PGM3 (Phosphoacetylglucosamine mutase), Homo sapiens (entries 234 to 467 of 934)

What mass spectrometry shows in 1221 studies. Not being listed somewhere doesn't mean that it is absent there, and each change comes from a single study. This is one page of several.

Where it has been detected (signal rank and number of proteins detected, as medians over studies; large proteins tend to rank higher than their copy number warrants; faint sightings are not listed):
KCNR cells  #1600 of 8700 (1 study)
293T cells (Homo sapiens with Severe acute respiratory syndrome coronavirus 2)  #1500 of 7600 (1 study)
PANC-1 and stellate cell co-culture  #810 of 2200 (1 study)
hepatocytes  #1000 of 3500 (7 studies, 750 to 2300)
A431 cells  #1400 of 6200 (4 studies, 980 to 2600)
synovial fibroblasts  #810 of 2200 (3 studies, 240 to 1500)
germinal vesicle oocytes  #1400 of 6000 (1 study)
SiHa cells (Homo sapiens with Human papillomavirus type 16)  #1100 of 3900 (1 study)
hTERT-BJ-5ta fibroblasts  #840 of 2300 (1 study)
myotubes  #1000 of 3500 (2 studies, 940 to 1100)
induced neurons  #1400 of 6700 (4 studies, 1300 to 1900)
neuroepithelial stem cells  #1000 of 3200 (1 study)
HCT116 cells  #1300 of 5300 (33 studies, middle half 1000 to 1400)
cultured cancer cells  #1600 of 8300 (1 study)
Huh7 cells (Homo sapiens with MERS coronavirus)  #1500 of 6900 (1 study)
HAP1 cells  #1500 of 7100 (11 studies, middle half 1400 to 2100)
differentiated neurons  #1000 of 3200 (1 study)
pancreatic neuroendocrine neoplasm  #1500 of 7000 (1 study)
iPSC-derived neural cells  #1600 of 8300 (1 study)
colon cancer cells  #1400 of 6100 (1 study)
HaCaT cells (Homo sapiens with Human alphaherpesvirus 1)  #1400 of 5800 (1 study)
KM12SM cells  #1500 of 6700 (1 study)
Mast97 cells  #1700 of 8700 (1 study)
renal proximal tubular epithelial cells  #1500 of 7500 (1 study)
pericytes (Homo sapiens with Human immunodeficiency virus 1 with Severe acute respiratory syndrome coronavirus 2)  #1400 of 6500 (1 study)
ovarian carcinoma  #1200 of 4400 (1 study)
adipocytes  #1100 of 3700 (2 studies)
colorectal cancer organoids  #1400 of 6200 (3 studies, 780 to 1600)
3D bone model  #1000 of 3300 (1 study)
1BR3-hTERT cells  #1500 of 7400 (1 study)
SK-MEL-147 cells  #1600 of 8000 (1 study)
Huh1 cells  #1400 of 5900 (2 studies, 1200 to 1600)
Ramos cells  #1300 of 5500 (4 studies, 1000 to 2000)
olfactory neuroepithelial cells  #980 of 2900 (1 study)
T-REx-293 cells  #1500 of 7100 (2 studies, 1200 to 1900)
LX-2 cells  #1600 of 7300 (2 studies, 1200 to 1900)
LPS141 cells  #1500 of 6600 (1 study)
H1688 cells  #850 of 2200 (1 study)
C3A cells  #1100 of 3400 (1 study)
K562 cells  #1400 of 5900 (23 studies, middle half 1100 to 1600)
esophagus  #1400 of 5800 (3 studies, 1300 to 1800)
brown adipocytes  #1000 of 3100 (1 study)
white matter  #1100 of 3600 (3 studies, 710 to 2200)
Calu-3 cells (Homo sapiens with Severe acute respiratory syndrome coronavirus 2)  #1600 of 7400 (4 studies, 1400 to 1900)
MAST109 cells  #1700 of 8700 (1 study)
colon goblet cells  #1500 of 6800 (1 study)
blood  #1100 of 3400 (1 study)
SW480 cells  #1500 of 6700 (8 studies, middle half 1200 to 1700)
K029A cells  #1500 of 6600 (1 study)
LNCaP cells  #1300 of 5000 (8 studies, middle half 1100 to 1700)
T24 cells  #1400 of 5700 (3 studies, 1300 to 2200)
OVSAHO cells  #1300 of 5000 (1 study)
cultured adipocytes  #1500 of 6000 (1 study)
brainstem organoids  #1000 of 3000 (1 study)
liver sinusoidal endothelial cells  #1600 of 6800 (1 study)
dermal microvascular endothelial cells  #1500 of 6700 (2 studies, 730 to 2400)
293T cells  #1400 of 5400 (2 studies, 1300 to 1500)
LNCaP-abl cells  #820 of 1900 (1 study)
iPSC-derived cardioids  #1300 of 4600 (1 study)
NCH82 cells  #960 of 2600 (1 study)
H1299 cells  #1600 of 7300 (3 studies, 420 to 2100)
nasal secretions  #710 of 1400 (1 study)
bronchoalveolar lavage fluid  #1100 of 3200 (2 studies, 810 to 1400)
ACH-3P cells  #970 of 2600 (1 study)
exocrine pancreas parenchyma  #950 of 2500 (1 study)
DLD-1 cells  #1200 of 4200 (8 studies, middle half 1000 to 1500)
liver  #1300 of 4700 (21 studies, middle half 1000 to 1300)
Expi293F cells  #1100 of 3400 (1 study)
tear fluid  #1000 of 3000 (5 studies, 210 to 1400)
iPSC-derived astrocytes  #1600 of 6800 (4 studies, 680 to 2500)
A2780 cells  #1500 of 6100 (4 studies, 740 to 1600)
BEAS-2B cells  #1400 of 5100 (2 studies, 1200 to 1500)
MDA-MB-468 cells  #1400 of 5600 (5 studies, 1200 to 3000)
KGN cells  #1200 of 4100 (3 studies, 650 to 1400)
A431/CCKBR cells  #1100 of 3500 (1 study)
iPS cells  #1200 of 3800 (4 studies, 1100 to 1700)
ABC-1 cells  #1100 of 3300 (1 study)
HCA2 fibroblasts  #860 of 2000 (1 study)
fibroblasts (Homo sapiens with Human betaherpesvirus 5)  #1600 of 6900 (1 study)
MDA-MB-231 cells  #1300 of 4600 (34 studies, middle half 1100 to 1500)
iPSC-derived retinal pigment epithelium  #1700 of 7600 (1 study)
urothelial tumoroids  #1200 of 3800 (1 study)
hepatic stellate cells  #1600 of 6400 (1 study)
high-grade glioma  #1200 of 3500 (2 studies, 1000 to 1300)
NB1 cells  #1800 of 8300 (2 studies, 1300 to 2400)
A673 cells  #1500 of 5900 (2 studies, 1500 to 1600)
pancreatic tumor  #1400 of 5100 (4 studies, 1100 to 1600)
Panc-1 cells  #1500 of 5900 (7 studies, 880 to 2200)
nasal epithelium ALI culture  #1300 of 4300 (1 study)
naive pluripotent stem cells  #1300 of 4300 (1 study)
QH cells  #1200 of 3500 (1 study)
HEK293T cells  #1500 of 5500 (41 studies, middle half 1200 to 1900)
neuroblastoma cells  #1200 of 3800 (1 study)
induced hepatocytes  #1500 of 5900 (1 study)
A549-ACE2 cells (Homo sapiens with Severe acute respiratory syndrome coronavirus 2)  #1500 of 5700 (3 studies, 1500 to 1700)
TIG-3 cells  #1600 of 6700 (1 study)
HCC1937 cells  #1300 of 4100 (1 study)
visceral adipose tissue  #950 of 2300 (3 studies, 950 to 1100)
brain microvascular endothelial cells  #1400 of 4900 (5 studies, 1300 to 2600)
MDA-MB-436 cells  #810 of 1600 (1 study)
HUVEC-CS cells  #1600 of 5900 (1 study)
MNT-1 cells  #1500 of 5800 (2 studies, 1000 to 2000)
iPSC-derived cardiac cells  #1700 of 6800 (1 study)
breast tumor  #1200 of 3700 (6 studies, 620 to 2600)
prefrontal cortex  #1400 of 5100 (2 studies, 920 to 2000)
aortic valve  #1200 of 3800 (1 study)
U1 cells (Homo sapiens with Human immunodeficiency virus 1)  #1600 of 6400 (1 study)
OE33 cells  #1400 of 4600 (2 studies, 1200 to 1500)
HaCaT cells  #1600 of 5800 (5 studies, 1400 to 2100)
lung  #1500 of 5300 (6 studies, 690 to 1700)
granulosa cells  #1300 of 4000 (4 studies, 920 to 2300)
low-grade serous ovarian carcinoma cell lines  #1500 of 5500 (1 study)
3D intestinal model (Homo sapiens with Entamoeba histolytica)  #720 of 1200 (1 study)
T47D cells  #1300 of 4300 (8 studies, middle half 1200 to 1800)
cerebral cortex  #1500 of 5500 (5 studies, 1200 to 2500)
gastric cancer cell lines  #1800 of 7500 (1 study)
bladder cancer cell lines  #1400 of 4900 (1 study)
nasal epithelium ALI culture (Homo sapiens with Severe acute respiratory syndrome coronavirus 2)  #1400 of 4300 (1 study)
neural progenitor cells  #1700 of 6500 (4 studies, 940 to 1800)
entorhinal cortex  #1400 of 4800 (1 study)
1321N1 cells  #2200 of 11000 (1 study)
RPTEC/TERT1 cells  #1200 of 3300 (2 studies, 1000 to 1400)
microglia  #1800 of 7200 (1 study)
metastatic pancreatic ductal adenocarcinoma tumor  #1800 of 7000 (1 study)
SK-MEL-2 cells  #1700 of 6600 (1 study)
Merkel cell carcinoma xenograft tumor (Homo sapiens with Mus musculus)  #2200 of 11000 (1 study)
H226 cells  #1200 of 3100 (1 study)
thyroid gland  #1400 of 4100 (2 studies, 1200 to 1500)
SUM159PT cells  #1600 of 5600 (5 studies, 1000 to 2300)
KM12C cells  #1700 of 6800 (1 study)
trigeminal ganglion  #1000 of 2300 (1 study)
iPSC-derived dopaminergic neurons  #2000 of 8800 (1 study)
UM-UC-3 cells  #1400 of 4100 (2 studies, 810 to 1900)
A549-ACE2 cells  #1600 of 5700 (3 studies, 1400 to 1700)
bile  #970 of 2000 (2 studies, 840 to 1100)
SK-BR-3 cells  #1600 of 5600 (3 studies, 1500 to 3600)
MCF-7 cells  #1500 of 4800 (28 studies, middle half 1200 to 2200)
iPSC-derived cortical neurons  #1600 of 5500 (2 studies, 1300 to 1900)
lung tumor  #1600 of 5700 (4 studies, 1100 to 2000)
SW620 cells  #1800 of 6800 (3 studies, 1500 to 2100)
upper respiratory tract swabs (Homo sapiens with Severe acute respiratory syndrome coronavirus 2)  #760 of 1200 (1 study)
breast  #1700 of 5900 (3 studies, 1200 to 2200)
ECRF24 cells  #1300 of 3300 (1 study)
triple-negative breast cancer cells  #1000 of 2300 (1 study)
trophectoderm stem cells  #1200 of 3000 (1 study)
U-87 MG cells  #1600 of 5200 (4 studies, 1500 to 4100)
enteroids  #1800 of 6300 (1 study)
subcutaneous adipose tissue  #1400 of 3900 (3 studies, 840 to 2100)
HMy2.C1R cells  #1900 of 7700 (1 study)
bone marrow plasma cells  #1600 of 4900 (2 studies, 520 to 2600)
SU.86.86 cells  #2000 of 7900 (1 study)
Purkinje cells  #1300 of 3400 (1 study)
blood platelets  #1400 of 4100 (1 study)
colorectal tumor  #1400 of 4000 (5 studies, 410 to 1800)
medulloblastoma  #2000 of 7700 (2 studies, 1900 to 2000)
A549-ACE2 cells (Homo sapiens with Severe acute respiratory syndrome-related coronavirus)  #1700 of 5700 (1 study)
neural stem cells  #2100 of 8400 (2 studies, 1300 to 2800)
medulla oblongata  #1200 of 2900 (1 study)
hESC-derived organoids  #1900 of 7200 (1 study)
retina  #1400 of 4100 (2 studies, 1300 to 1600)
22Rv1 cells  #1600 of 5100 (8 studies, middle half 1400 to 2200)
A1847 cells  #1500 of 4400 (1 study)
patient-derived glioblastoma cells  #1400 of 4100 (1 study)
HT-1080 cells  #1600 of 5000 (5 studies, 1500 to 1900)
Huh7 cells (Homo sapiens with Poliovirus)  #960 of 1800 (1 study)
dorsolateral prefrontal cortex  #1200 of 2800 (1 study)
amnion  #1000 of 2100 (1 study)
colorectal adenoma  #1600 of 5200 (2 studies, 1300 to 2000)
Caki-1 cells  #1200 of 2800 (2 studies, 740 to 1700)
NCI-H292 cells  #1000 of 2000 (1 study)
medulloblastoma tumor  #2100 of 8300 (1 study)
pluripotent stem cell-derived neurons  #1500 of 4100 (1 study)
hippocampus  #1500 of 4200 (3 studies, 1100 to 1900)
iPSC-derived podocytes  #1300 of 3400 (1 study)
LS174T cells  #1600 of 4700 (2 studies, 1500 to 1600)
HT-29 cells  #2000 of 7500 (5 studies, 1600 to 2500)
organotypic epidermis  #1900 of 6700 (1 study)
internal thoracic artery endothelial cells  #1300 of 3000 (1 study)
DKFZ-BT66 cells  #1700 of 5700 (1 study)
Ewing sarcoma cells  #2000 of 7300 (1 study)
WPMY-1 cells  #1300 of 3100 (1 study)
U2OS cells  #1700 of 5200 (18 studies, middle half 1400 to 2100)
melanoma  #2000 of 7300 (3 studies, 1500 to 2300)
SK-N-SH cells (Homo sapiens with West Nile virus)  #1300 of 3200 (1 study)
Huh7 cells (Homo sapiens with Zika virus)  #990 of 1800 (1 study)
ERα-CALUX cells  #1600 of 4700 (1 study)
Calu-3 cells  #2000 of 7400 (2 studies, 1800 to 2200)
carotid atherosclerotic plaque  #1600 of 4400 (1 study)
BeWo b30 cells  #1500 of 4000 (1 study)
MM.1S cells  #1800 of 5600 (8 studies, middle half 1400 to 1900)
pluripotent stem cells  #1800 of 5600 (1 study)
TT cells  #2100 of 8100 (1 study)
perirhinal cortex  #1600 of 4900 (1 study)
double-positive cells  #1800 of 5800 (1 study)
AsPC-1 cells  #1700 of 5300 (2 studies, 1700 to 1800)
SK-N-SH cells (Homo sapiens with Japanese encephalitis virus)  #1300 of 3200 (1 study)
PL-21 cells  #1800 of 5700 (1 study)
A375 cells  #1800 of 6000 (13 studies, middle half 1300 to 2400)
liver metastasis  #2000 of 7000 (1 study)
MCF10A cells  #1800 of 5600 (9 studies, middle half 1400 to 2200)
cardiac microtissue  #1400 of 3300 (1 study)
cervical squamous cell carcinoma cells  #1900 of 6300 (1 study)
MFM223 and MDA-MB-231 cells  #2000 of 6900 (1 study)
Caki-2 cells  #1400 of 3300 (1 study)
786-O cells  #1000 of 1900 (2 studies, 1000 to 1100)
HBEC3-KT cells  #1600 of 4600 (1 study)
rectal cancer  #1500 of 4000 (1 study)
NALM-6 cells  #2200 of 8100 (1 study)
AML cells  #1900 of 6200 (2 studies, 1300 to 2500)
A549 cells  #1900 of 6400 (25 studies, middle half 1500 to 2400)
skin organoid epidermis  #2000 of 7100 (1 study)
metastatic tumor  #1100 of 2100 (1 study)
tumor interstitial fluid  #1200 of 2200 (1 study)
head and neck squamous cell carcinoma tumor  #2300 of 9200 (1 study)
BT-20 cells  #1900 of 6000 (2 studies, 1700 to 2100)
embryonic stem cells  #2100 of 7100 (6 studies, 1400 to 2800)
melanoma tumor  #1300 of 2700 (1 study)
colon  #1600 of 4400 (6 studies, 650 to 2200)
MIA PaCa-2 cells  #1900 of 5600 (10 studies, middle half 1400 to 2000)
SW480 and SW620 cells  #1500 of 3700 (1 study)
DKFZ-BT40 cells  #1900 of 5600 (1 study)
LS1034 cells  #2200 of 7900 (1 study)
skeletal muscle fibers  #1200 of 2200 (2 studies, 950 to 1400)
colon organoids  #1400 of 3300 (3 studies, 1100 to 1800)
SK-N-BE(2) cells  #2000 of 6600 (2 studies, 1800 to 2200)
H1944 cells  #1300 of 2700 (1 study)
UPMD2 cells  #1400 of 3200 (1 study)
astrocytes  #1600 of 4000 (3 studies, 1500 to 1800)
colon mucosa  #1500 of 3700 (4 studies, 1500 to 1700)
MDA-MB-231-LM2 cells  #1900 of 5600 (1 study)
KMS-34 cells  #1700 of 4700 (1 study)
pancreatic tumor stroma  #1100 of 1900 (1 study)
SCC61 cells  #1500 of 3300 (1 study)
glioblastoma stem cells  #1500 of 3400 (1 study)